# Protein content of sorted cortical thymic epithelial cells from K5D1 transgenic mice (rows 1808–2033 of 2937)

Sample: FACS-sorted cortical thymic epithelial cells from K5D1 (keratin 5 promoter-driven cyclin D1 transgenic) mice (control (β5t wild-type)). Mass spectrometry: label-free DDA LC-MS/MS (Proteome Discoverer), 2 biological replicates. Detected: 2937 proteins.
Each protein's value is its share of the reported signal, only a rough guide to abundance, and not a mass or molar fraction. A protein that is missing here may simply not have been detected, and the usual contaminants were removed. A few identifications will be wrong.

| rank | gene | protein | abundance (ppm) |
| --- | --- | --- | --- |
| 1808 | Nup54 | Nuclear pore complex protein Nup54 | 23 |
| 1809 | Galm | Galactose mutarotase | 23 |
| 1810 | Nup62 | Nuclear pore glycoprotein p62 | 23 |
| 1811 | Ppig | Peptidyl-prolyl cis-trans isomerase G | 22 |
| 1812 | Rpl34 | Large ribosomal subunit protein eL34 | 22 |
| 1813 | Atp2b4 | Plasma membrane calcium-transporting ATPase 4 | 22 |
| 1814 | Hdgfl3 | Hepatoma-derived growth factor-related protein 3 | 22 |
| 1815 | Dcun1d1 | DCN1-like protein 1 | 22 |
| 1816 | Naprt | Nicotinate phosphoribosyltransferase | 22 |
| 1817 | Stxbp1 | Syntaxin-binding protein 1 | 22 |
| 1818 | Prpf38b | Pre-mRNA-splicing factor 38B | 22 |
| 1819 | Ppcs | Phosphopantothenate--cysteine ligase | 22 |
| 1820 | Vps36 | Vacuolar protein-sorting-associated protein 36 | 22 |
| 1821 | Aspscr1 | Tether containing UBX domain for GLUT4 | 22 |
| 1822 | Nit2 | Omega-amidase NIT2 | 22 |
| 1823 | Amdhd2 | N-acetylglucosamine-6-phosphate deacetylase | 22 |
| 1824 | H2bc26 | Histone H2B type 3-B | 22 |
| 1825 | Acbd3 | Golgi resident protein GCP60 | 22 |
| 1826 | Pbx1 | Pre-B-cell leukemia transcription factor 1 | 22 |
| 1827 | Dhdh | Trans-1,2-dihydrobenzene-1,2-diol dehydrogenase | 22 |
| 1828 | Tpd52l2 | Tumor protein D54 | 22 |
| 1829 | Nxn | Nucleoredoxin | 22 |
| 1830 | Aldh5a1 | Succinate-semialdehyde dehydrogenase, mitochondrial | 22 |
| 1831 | Pold1 | DNA polymerase delta catalytic subunit | 22 |
| 1832 | Pgam2 | Phosphoglycerate mutase 2 | 22 |
| 1833 | Arf5 | ADP-ribosylation factor 5 | 22 |
| 1834 | Psme1 | Proteasome activator complex subunit 1 | 22 |
| 1835 | Acad8 | Isobutyryl-CoA dehydrogenase, mitochondrial | 22 |
| 1836 | Ighg2a | Ig gamma-2A chain C region secreted form | 22 |
| 1837 | Lpcat3 | Lysophospholipid acyltransferase 5 | 21 |
| 1838 | Cbx5 | Chromobox protein homolog 5 | 21 |
| 1839 | Sf3b4 | Splicing factor 3B subunit 4 | 21 |
| 1840 | Luc7l3 | Luc7-like protein 3 | 21 |
| 1841 | Fbxo6 | F-box only protein 6 | 21 |
| 1842 | Atg5 | Autophagy protein 5 | 21 |
| 1843 | Ptk7 | Inactive tyrosine-protein kinase 7 | 21 |
| 1844 | Apip | Methylthioribulose-1-phosphate dehydratase | 21 |
| 1845 | Nt5c2 | Cytosolic purine 5'-nucleotidase | 21 |
| 1846 | Dusp28 | Dual specificity phosphatase 28 | 21 |
| 1847 | Cnp | 2',3'-cyclic-nucleotide 3'-phosphodiesterase | 21 |
| 1848 | Sh3pxd2b | SH3 and PX domain-containing protein 2B | 21 |
| 1849 | Cds2 | Phosphatidate cytidylyltransferase 2 | 21 |
| 1850 | Fkbp8 | Peptidyl-prolyl cis-trans isomerase FKBP8 | 21 |
| 1851 | Psmg1 | Proteasome assembly chaperone 1 | 21 |
| 1852 | Nup160 | Nuclear pore complex protein Nup160 | 21 |
| 1853 | Fubp1 | Far upstream element-binding protein 1 | 21 |
| 1854 | Avl9 | Late secretory pathway protein AVL9 homolog | 21 |
| 1855 | Gcdh | Glutaryl-CoA dehydrogenase, mitochondrial | 21 |
| 1856 | Rfc2 | Replication factor C subunit 2 | 21 |
| 1857 | Gphn | Gephyrin | 21 |
| 1858 | Dcaf7 | DDB1- and CUL4-associated factor 7 | 21 |
| 1859 | Spryd7 | SPRY domain-containing protein 7 | 21 |
| 1860 | Rdh11 | Retinol dehydrogenase 11 | 20 |
| 1861 | Ache | Acetylcholinesterase | 20 |
| 1862 | Aimp1 | Aminoacyl tRNA synthase complex-interacting multifunctional protein 1 | 20 |
| 1863 | Cpsf1 | Cleavage and polyadenylation specificity factor subunit 1 | 20 |
| 1864 | Atp13a1 | Endoplasmic reticulum transmembrane helix translocase | 20 |
| 1865 | Trip10 | Cdc42-interacting protein 4 | 20 |
| 1866 | Lig1 | DNA ligase 1 | 20 |
| 1867 | Ndufs4 | NADH dehydrogenase [ubiquinone] iron-sulfur protein 4, mitochondrial | 20 |
| 1868 | Gga1 | ADP-ribosylation factor-binding protein GGA1 | 20 |
| 1869 | Polr2h | DNA-directed RNA polymerases I, II, and III subunit RPABC3 | 20 |
| 1870 | Ppa2 | Inorganic pyrophosphatase 2, mitochondrial | 20 |
| 1871 | Snf8 | Vacuolar-sorting protein SNF8 | 20 |
| 1872 | Gnl1 | Guanine nucleotide-binding protein-like 1 | 20 |
| 1873 | Tp53bp1 | TP53-binding protein 1 | 20 |
| 1874 | Vcam1 | Vascular cell adhesion protein 1 | 20 |
| 1875 | Dus3l | tRNA-dihydrouridine(47) synthase [NAD(P)(+)]-like | 20 |
| 1876 | Sec16a | Protein transport protein Sec16A | 20 |
| 1877 | Nmes1 | Normal mucosa of esophagus-specific gene 1 protein | 20 |
| 1878 | Tmem63a | Mechanosensitive cation channel TMEM63A | 20 |
| 1879 | Ppox | Protoporphyrinogen oxidase | 20 |
| 1880 | Gmpr2 | GMP reductase 2 | 20 |
| 1881 | Synm | Synemin | 20 |
| 1882 | Rad23a | UV excision repair protein RAD23 homolog A | 20 |
| 1883 | Srp54 | Signal recognition particle subunit SRP54 | 20 |
| 1884 | Atp6v1d | V-type proton ATPase subunit D | 20 |
| 1885 | Pon2 | Serum paraoxonase/arylesterase 2 | 20 |
| 1886 | Nsd3 | Histone-lysine N-methyltransferase NSD3 | 20 |
| 1887 | Bcas2 | Pre-mRNA-splicing factor SPF27 | 20 |
| 1888 | Aarsd1 | Alanyl-tRNA editing protein Aarsd1 | 19 |
| 1889 | Rab3gap2 | Rab3 GTPase-activating protein non-catalytic subunit | 19 |
| 1890 | Cul5 | Cullin-5 | 19 |
| 1891 | Wdr43 | WD repeat-containing protein 43 | 19 |
| 1892 | Cops7a | COP9 signalosome complex subunit 7a | 19 |
| 1893 | Thoc6 | THO complex subunit 6 homolog | 19 |
| 1894 | Wdsub1 | WD repeat, SAM and U-box domain-containing protein 1 | 19 |
| 1895 | Dnajb4 | DnaJ homolog subfamily B member 4 | 19 |
| 1896 | Tmx2 | Thioredoxin-related transmembrane protein 2 | 19 |
| 1897 | Rdh14 | Retinol dehydrogenase 14 | 19 |
| 1898 | Emg1 | Ribosomal RNA small subunit methyltransferase NEP1 | 19 |
| 1899 | Fmr1 | Fragile X messenger ribonucleoprotein 1 | 19 |
| 1900 | Carhsp1 | Calcium-regulated heat stable protein 1 | 19 |
| 1901 | Ppm1g | Protein phosphatase 1G | 19 |
| 1902 | Nup37 | Nucleoporin Nup37 | 19 |
| 1903 | Gba1 | Lysosomal acid glucosylceramidase | 19 |
| 1904 | Xpnpep1 | Xaa-Pro aminopeptidase 1 | 19 |
| 1905 | Sugt1 | Protein SGT1 homolog | 19 |
| 1906 | Ccdc90b | Coiled-coil domain-containing protein 90B, mitochondrial | 19 |
| 1907 | C1qbp | Complement component 1 Q subcomponent-binding protein, mitochondrial | 19 |
| 1908 | Hmgcl | Hydroxymethylglutaryl-CoA lyase, mitochondrial | 19 |
| 1909 | Rras2 | Ras-related protein R-Ras2 | 19 |
| 1910 | Unc45a | Protein unc-45 homolog A | 19 |
| 1911 | Hspg2 | Basement membrane-specific heparan sulfate proteoglycan core protein | 19 |
| 1912 | Bnip3l | BCL2/adenovirus E1B 19 kDa protein-interacting protein 3-like | 19 |
| 1913 | Ctr9 | RNA polymerase-associated protein CTR9 homolog | 19 |
| 1914 | Ndufb11 | NADH dehydrogenase [ubiquinone] 1 beta subcomplex subunit 11, mitochondrial | 19 |
| 1915 | Agfg1 | Arf-GAP domain and FG repeat-containing protein 1 | 19 |
| 1916 | Syap1 | Synapse-associated protein 1 | 19 |
| 1917 | Ndufa12 | NADH dehydrogenase [ubiquinone] 1 alpha subcomplex subunit 12 | 19 |
| 1918 | Calm1 | Calmodulin-1 | 19 |
| 1919 | Brd4 | Bromodomain-containing protein 4 | 19 |
| 1920 | Ermp1 | Endoplasmic reticulum metallopeptidase 1 | 19 |
| 1921 | Sypl1 | Synaptophysin-like protein 1 | 19 |
| 1922 | Stxbp5 | Syntaxin-binding protein 5 | 19 |
| 1923 | Xrn2 | 5'-3' exoribonuclease 2 | 19 |
| 1924 | Ppp2r5a | Serine/threonine-protein phosphatase 2A 56 kDa regulatory subunit alpha isoform | 18 |
| 1925 | Smpdl3a | Cyclic GMP-AMP phosphodiesterase SMPDL3A | 18 |
| 1926 | Tpd52 | Tumor protein D52 | 18 |
| 1927 | Rab5a | Ras-related protein Rab-5A | 18 |
| 1928 | Ptma | Prothymosin alpha | 18 |
| 1929 | Git1 | ARF GTPase-activating protein GIT1 | 18 |
| 1930 | Spcs1 | Signal peptidase complex subunit 1 | 18 |
| 1931 | Dpyd | Dihydropyrimidine dehydrogenase [NADP(+)] | 18 |
| 1932 | Frg1 | Protein FRG1 | 18 |
| 1933 | Mtx2 | Metaxin-2 | 18 |
| 1934 | Ctnnd2 | Catenin delta-2 | 18 |
| 1935 | Sdcbp | Syntenin-1 | 18 |
| 1936 | Sdhc | Succinate dehydrogenase cytochrome b560 subunit, mitochondrial | 18 |
| 1937 | Scamp1 | Secretory carrier-associated membrane protein 1 | 18 |
| 1938 | Scrib | Protein scribble homolog | 18 |
| 1939 | Tinagl1 | Tubulointerstitial nephritis antigen-like | 18 |
| 1940 | Pard3 | Partitioning defective 3 homolog | 18 |
| 1941 | Fn3krp | Ketosamine-3-kinase | 18 |
| 1942 | Bag6 | Large proline-rich protein BAG6 | 18 |
| 1943 | Huwe1 | E3 ubiquitin-protein ligase HUWE1 | 18 |
| 1944 | Prkag1 | 5'-AMP-activated protein kinase subunit gamma-1 | 18 |
| 1945 | Tmbim6 | Bax inhibitor 1 | 18 |
| 1946 | Osbpl9 | Oxysterol-binding protein-related protein 9 | 18 |
| 1947 | Pttg1ip | Pituitary tumor-transforming gene 1 protein-interacting protein | 18 |
| 1948 | Cab39 | Calcium-binding protein 39 | 18 |
| 1949 | Vamp7 | Vesicle-associated membrane protein 7 | 18 |
| 1950 | Mpp1 | 55 kDa erythrocyte membrane protein | 18 |
| 1951 | Nfia | Nuclear factor 1 A-type | 18 |
| 1952 | Pabpn1 | Polyadenylate-binding protein 2 | 18 |
| 1953 | Sms | Spermine synthase | 18 |
| 1954 | Serpinb8 | Serpin B8 | 18 |
| 1955 | Irgq | Immunity-related GTPase family Q protein | 18 |
| 1956 | Myo1e | Unconventional myosin-Ie | 18 |
| 1957 | Gltp | Glycolipid transfer protein | 18 |
| 1958 | Trafd1 | TRAF-type zinc finger domain-containing protein 1 | 17 |
| 1959 | Kpna2 | Importin subunit alpha-1 | 17 |
| 1960 | Arhgap17 | Rho GTPase-activating protein 17 | 17 |
| 1961 | Bckdhb | 2-oxoisovalerate dehydrogenase subunit beta, mitochondrial | 17 |
| 1962 | Mgll | Monoglyceride lipase | 17 |
| 1963 | Ddx50 | ATP-dependent RNA helicase DDX50 | 17 |
| 1964 | Dynlt1 | Dynein light chain Tctex-type 1 | 17 |
| 1965 | Eps15 | Epidermal growth factor receptor substrate 15 | 17 |
| 1966 | Rpl35 | Large ribosomal subunit protein uL29 | 17 |
| 1967 | Kpna1 | Importin subunit alpha-5 | 17 |
| 1968 | Lypla2 | Acyl-protein thioesterase 2 | 17 |
| 1969 | Arpin | Arpin | 17 |
| 1970 | Exoc3l4 | Exocyst complex component 3-like protein 4 | 17 |
| 1971 | Mid1 | E3 ubiquitin-protein ligase Midline-1 | 17 |
| 1972 | Clasp2 | CLIP-associating protein 2 | 17 |
| 1973 | Mlkl | Mixed lineage kinase domain-like protein | 17 |
| 1974 | Ndufb3 | NADH dehydrogenase [ubiquinone] 1 beta subcomplex subunit 3 | 17 |
| 1975 | Ifi30 | Gamma-interferon-inducible lysosomal thiol reductase | 17 |
| 1976 | Htra2 | Serine protease HTRA2, mitochondrial | 17 |
| 1977 | Clip2 | CAP-Gly domain-containing linker protein 2 | 17 |
| 1978 | Cstf1 | Cleavage stimulation factor subunit 1 | 17 |
| 1979 | Ubl7 | Ubiquitin-like protein 7 | 17 |
| 1980 | Spg21 | Maspardin | 17 |
| 1981 | Rhot1 | Mitochondrial Rho GTPase 1 | 17 |
| 1982 | Xpo7 | Exportin-7 | 17 |
| 1983 | Celf1 | CUGBP Elav-like family member 1 | 17 |
| 1984 | Glb1 | Beta-galactosidase | 17 |
| 1985 | Bloc1s1 | Biogenesis of lysosome-related organelles complex 1 subunit 1 | 17 |
| 1986 | Skp1 | S-phase kinase-associated protein 1 | 17 |
| 1987 | Pfdn5 | Prefoldin subunit 5 | 17 |
| 1988 | Isyna1 | Inositol-3-phosphate synthase 1 | 17 |
| 1989 | Tspo | Translocator protein | 17 |
| 1990 | Acsl5 | Long-chain-fatty-acid--CoA ligase 5 | 17 |
| 1991 | Abracl | Costars family protein ABRACL | 17 |
| 1992 | Agps | Alkyldihydroxyacetonephosphate synthase, peroxisomal | 17 |
| 1993 | Nup107 | Nuclear pore complex protein Nup107 | 17 |
| 1994 | Tbl3 | Transducin beta-like protein 3 | 17 |
| 1995 | Cfap20 | Cilia- and flagella-associated protein 20 | 16 |
| 1996 | Spart | Spartin | 16 |
| 1997 | Paip1 | Polyadenylate-binding protein-interacting protein 1 | 16 |
| 1998 | Prpsap1 | Phosphoribosyl pyrophosphate synthase-associated protein 1 | 16 |
| 1999 | Bpnt2 | Golgi-resident adenosine 3',5'-bisphosphate 3'-phosphatase | 16 |
| 2000 | Bles03 | UPF0696 protein C11orf68 homolog | 16 |
| 2001 | Wbp11 | WW domain-binding protein 11 | 16 |
| 2002 | Herc4 | Probable E3 ubiquitin-protein ligase HERC4 | 16 |
| 2003 | Ifit3 | Interferon-induced protein with tetratricopeptide repeats 3 | 16 |
| 2004 | Atad1 | Outer mitochondrial transmembrane helix translocase | 16 |
| 2005 | Ccs | Copper chaperone for superoxide dismutase | 16 |
| 2006 | Dnaja3 | DnaJ homolog subfamily A member 3, mitochondrial | 16 |
| 2007 | Serpinf1 | Pigment epithelium-derived factor | 16 |
| 2008 | Prune1 | Exopolyphosphatase PRUNE1 | 16 |
| 2009 | Arfgef2 | Brefeldin A-inhibited guanine nucleotide-exchange protein 2 | 16 |
| 2010 | Rps15 | Small ribosomal subunit protein uS19 | 16 |
| 2011 | C4b | Complement C4-B | 16 |
| 2012 | Lmf2 | Lipase maturation factor 2 | 16 |
| 2013 | Srm | Spermidine synthase | 16 |
| 2014 | Nipsnap3b | Protein NipSnap homolog 3B | 16 |
| 2015 | Fkbp9 | Peptidyl-prolyl cis-trans isomerase FKBP9 | 16 |
| 2016 | Agk | Acylglycerol kinase, mitochondrial | 16 |
| 2017 | Dag1 | Dystroglycan 1 | 16 |
| 2018 | Micos13 | MICOS complex subunit MIC13 | 16 |
| 2019 | Tmem263 | Transmembrane protein 263 | 16 |
| 2020 | Cmtr1 | Cap-specific mRNA (nucleoside-2'-O-)-methyltransferase 1 | 16 |
| 2021 | Stard5 | StAR-related lipid transfer protein 5 | 16 |
| 2022 | Mpi | Mannose-6-phosphate isomerase | 16 |
| 2023 | Kras | GTPase KRas | 16 |
| 2024 | Mtch1 | Mitochondrial carrier homolog 1 | 16 |
| 2025 | Rps17 | Small ribosomal subunit protein eS17 | 16 |
| 2026 | Gclm | Glutamate--cysteine ligase regulatory subunit | 16 |
| 2027 | Gbe1 | 1,4-alpha-glucan-branching enzyme | 16 |
| 2028 | Rpl21 | Large ribosomal subunit protein eL21 | 16 |
| 2029 | Paf1 | RNA polymerase II-associated factor 1 homolog | 16 |
| 2030 | Pdcl3 | Phosducin-like protein 3 | 16 |
| 2031 | Tbl1xr1 | F-box-like/WD repeat-containing protein TBL1XR1 | 16 |
| 2032 | Ufl1 | E3 UFM1-protein ligase 1 | 16 |
| 2033 | Cgn | Cingulin | 16 |